**Mus musculus Potassium/sodium hyperpolarization-activated cyclic nucleotide-gated channel 4 (Hcn4) [O70507]**

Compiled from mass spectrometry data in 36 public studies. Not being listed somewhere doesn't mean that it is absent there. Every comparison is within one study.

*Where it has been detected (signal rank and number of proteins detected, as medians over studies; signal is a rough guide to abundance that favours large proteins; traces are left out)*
- nucleus accumbens [#810 of 5400 (1 study)]
- thalamus [#2000 of 8800 (1 study)]
- MIN6 cells [#2400 of 8300 (1 study)]
- cortical neurons [#3000 of 8600 (1 study)]
- cerebral cortex [#2800 of 7200 (3 studies, 1900 to 4700)]
- olfactory bulb [#2400 of 5200 (2 studies, 1800 to 2900)]
- striatum [#2900 of 7200 (2 studies, 2900 to 3000)]
- hippocampus [#3100 of 6700 (8 studies, middle half 2100 to 3800)]
- retina [#3300 of 6000 (4 studies, 2700 to 5300)]
- sciatic nerve [#3700 of 7200 (3 studies, 3500 to 5000)]
- hypothalamus [#3800 of 6000 (1 study)]
- brain [#4300 of 7500 (7 studies, 2900 to 5300)]
- hippocampal neurons [#5200 of 8000 (1 study)]
- primary neurons [#6400 of 9200 (1 study)]

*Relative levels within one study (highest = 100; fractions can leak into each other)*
- sciatic nerve 100, dorsal spinal cord 22, dorsal root ganglion 19
- olfactory bulb 100, tectum 99, striatum 96, frontal cortex 39, down to hippocampus 20

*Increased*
- myelin purified from brains of mice; Fa2h knockout vs wild type, at 13 months of age: 1.3-fold (n=3)

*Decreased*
- brain of C57BL/6J mice; 4 weeks vs 1 week of age: 1.8-fold (n=9)
- cranial motor neurons induced from mouse embryonic stem cells; cyclopiazonic acid (36 h) vs untreated: 1.3-fold (n=2)